## Rhizobium favelukesii LPU83_0568, HTH-type transcriptional repressor purR Purine nucleotide synthesis repressor

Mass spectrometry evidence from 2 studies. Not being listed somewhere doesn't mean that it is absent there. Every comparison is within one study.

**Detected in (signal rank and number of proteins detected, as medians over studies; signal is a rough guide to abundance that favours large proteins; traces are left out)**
* cultured cells — #61 of 3300 (1 study)

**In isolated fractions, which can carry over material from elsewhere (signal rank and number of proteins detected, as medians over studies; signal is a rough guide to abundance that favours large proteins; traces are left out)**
* cultured cells, culture medium — #18 of 1000 (1 study)
* cultured cells, cytosol — #500 of 1800 (1 study)